Immunoglobulin heavy variable 4-39 (IGHV4-39), Homo sapiens [P01824]

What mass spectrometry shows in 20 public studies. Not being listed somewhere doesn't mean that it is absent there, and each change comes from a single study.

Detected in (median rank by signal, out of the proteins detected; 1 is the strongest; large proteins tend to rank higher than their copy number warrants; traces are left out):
tear fluid	#47 of 3000 (3 studies, 44 to 2000)
myocardium	#300 of 6000 (1 study)
tumor interstitial fluid	#220 of 2200 (1 study)
wound fluid	#130 of 750 (1 study)
blood serum	#200 of 420 (4 studies, 150 to 290)
blood	#390 of 950 (1 study)
sputum	#520 of 960 (1 study)
lymph node perfusate	#700 of 1500 (1 study)
nasal secretions	#700 of 1400 (1 study)
uterine fluid	#1200 of 2400 (1 study)
breast	#2300 of 7300 (1 study)
tumor	#3800 of 6200 (1 study)

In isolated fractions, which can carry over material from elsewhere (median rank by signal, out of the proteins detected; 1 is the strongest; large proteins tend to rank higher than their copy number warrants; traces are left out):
bone marrow, extracellular vesicles	#91 of 950 (1 study)
lung, extracellular vesicles	#380 of 1800 (1 study)

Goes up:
urine of adult people | CKD stage 3 vs healthy controls | 5.4× (n=6)
urine of adult people | CKD stage 5 vs healthy controls | 19× (n=6)
urine of adult people | CKD stage 5 vs CKD stage 1 | 3.9× (n=9)

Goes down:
surgically resected breast tissue from patients with triple-negative breast cancer | triple-negative breast tumor vs matched adjacent non-tumor tissue | 5.7× (n=9)